== Serine-threonine kinase receptor-associated protein (Os06g0598900), Oryza sativa ==

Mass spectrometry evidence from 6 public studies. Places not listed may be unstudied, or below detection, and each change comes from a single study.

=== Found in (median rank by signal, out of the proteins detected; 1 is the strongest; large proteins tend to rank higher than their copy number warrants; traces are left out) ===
* shoot — #690 of 4300 (1 study)
* seed — #880 of 6000 (1 study)
* shoot (Oryza sativa with Rhizoctonia solani) — #770 of 4300 (1 study)
* leaf — #1300 of 6800 (4 studies, 860 to 1800)
* seedling — #1500 of 4200 (1 study)

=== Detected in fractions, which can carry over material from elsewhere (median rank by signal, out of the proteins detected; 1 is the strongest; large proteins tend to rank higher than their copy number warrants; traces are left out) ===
* shoot, extracellular vesicles — #1200 of 3900 (1 study)